# Chlamydomonas reinhardtii CHLRE_04g214503v5 40S ribosomal protein S12

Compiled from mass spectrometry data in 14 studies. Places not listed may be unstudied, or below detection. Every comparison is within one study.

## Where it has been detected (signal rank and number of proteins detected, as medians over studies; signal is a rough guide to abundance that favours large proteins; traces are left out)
- cultured cells — #460 of 2700 (13 studies, middle half 290 to 930)

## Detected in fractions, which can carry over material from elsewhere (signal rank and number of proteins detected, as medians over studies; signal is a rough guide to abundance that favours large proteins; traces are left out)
- cultured cells, thylakoids — #470 of 2200 (1 study)

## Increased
- Chlamydomonas reinhardtii cells grown photoautotrophically in TP medium (strains CC-124, CC-125 and CC-4375 IFT46::YFP); high light for 24 h vs normal light: 1.8x (n=12)